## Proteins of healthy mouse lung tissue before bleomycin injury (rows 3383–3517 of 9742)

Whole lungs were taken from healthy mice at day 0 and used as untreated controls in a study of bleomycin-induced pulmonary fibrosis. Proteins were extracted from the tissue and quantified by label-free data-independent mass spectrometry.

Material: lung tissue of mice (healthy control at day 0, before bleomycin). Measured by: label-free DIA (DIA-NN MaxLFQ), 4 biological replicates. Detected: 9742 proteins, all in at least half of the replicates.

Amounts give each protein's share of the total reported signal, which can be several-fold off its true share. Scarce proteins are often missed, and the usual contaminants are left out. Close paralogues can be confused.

| gene | abundance (ppm) |
| --- | --- |
| Exoc6b | 29 |
| Nmral1 | 29 |
| Smad4 | 29 |
| Ctbs | 29 |
| Phka2 | 29 |
| Adnp | 29 |
| Map2k6 | 29 |
| Psen1 | 29 |
| Pacsin3 | 29 |
| Sms | 29 |
| Atp6v0a2 | 29 |
| Yif1b | 29 |
| Vps53 | 29 |
| Prkci | 29 |
| Chad | 29 |
| Exosc9 | 29 |
| Clec3b | 29 |
| Ptpn9 | 29 |
| Vps39 | 29 |
| Lmod1 | 29 |
| Wdr11 | 29 |
| Polr2g | 29 |
| Ntn4 | 29 |
| Kif13a | 29 |
| Heatr3 | 29 |
| C2cd2 | 29 |
| Arhgap21 | 29 |
| Tacc1 | 29 |
| Cdo1 | 29 |
| Golga2 | 29 |
| Cox7a1 | 29 |
| Acox1 | 29 |
| Ifit3 | 29 |
| Golm1 | 29 |
| Wdr5 | 29 |
| Elapor1 | 29 |
| Slc9a1 | 29 |
| Becn1 | 29 |
| Grpel1 | 29 |
| Galm | 29 |
| Rpl9 | 29 |
| Vps13a | 29 |
| Mgat1 | 29 |
| Dhx36 | 29 |
| Dnah5 | 29 |
| Pithd1 | 29 |
| Birc6 | 29 |
| Mavs | 29 |
| Spcs2 | 29 |
| Tkfc | 29 |
| Copz2 | 29 |
| Gstt2 | 28 |
| Setd7 | 28 |
| Bag3 | 28 |
| Pkp4 | 28 |
| RTRAF | 28 |
| Srgap2 | 28 |
| Sowahc | 28 |
| Gdpgp1 | 28 |
| Mpeg1 | 28 |
| Itch | 28 |
| Iqsec1 | 28 |
| Dr1 | 28 |
| Acta1 | 28 |
| Nebl | 28 |
| Adss1 | 28 |
| Dis3l2 | 28 |
| Stam2 | 28 |
| Pkd2 | 28 |
| Elp1 | 28 |
| H2bc21 | 28 |
| Serpinb8 | 28 |
| Abcb9 | 28 |
| Eif2b1 | 28 |
| Dtd2 | 28 |
| Brcc3 | 28 |
| Pabpc4 | 28 |
| Tbc1d17 | 28 |
| Pum1 | 28 |
| Smad2 | 28 |
| Gatad2b | 28 |
| Pter | 28 |
| Fry | 28 |
| Arsb | 28 |
| Rassf2 | 28 |
| Lbp | 28 |
| Bzw2 | 28 |
| Ppp3cb | 28 |
| Washc4 | 28 |
| Arrdc1 | 28 |
| Pip4k2c | 28 |
| Syap1 | 28 |
| Usp19 | 28 |
| Crot | 28 |
| Trio | 28 |
| Dis3 | 28 |
| Nudt3 | 28 |
| Ttc1 | 28 |
| Emc6 | 28 |
| Atp9b | 28 |
| Stard8 | 28 |
| Arl3 | 28 |
| Fam234a | 28 |
| Pnpla8 | 28 |
| Pten | 28 |
| Erich1 | 28 |
| Mmp2 | 28 |
| Mcc | 28 |
| Wdr13 | 28 |
| Wdr12 | 28 |
| Uchl1 | 28 |
| Arhgap25 | 28 |
| C1qa | 28 |
| Lsm14a | 28 |
| Wdr44 | 28 |
| Cyp39a1 | 28 |
| Rel | 28 |
| Fryl | 28 |
| Ubxn1 | 28 |
| Shtn1 | 28 |
| Thoc5 | 28 |
| Saa2 | 28 |
| Gpx7 | 27 |
| Dpp9 | 27 |
| Sbf1 | 27 |
| Tfam | 27 |
| Trir | 27 |
| Metap1 | 27 |
| Babam2 | 27 |
| Synj2 | 27 |
| Cops8 | 27 |
| Slc25a22 | 27 |
| Cog4 | 27 |
| Asns | 27 |
| Fads1 | 27 |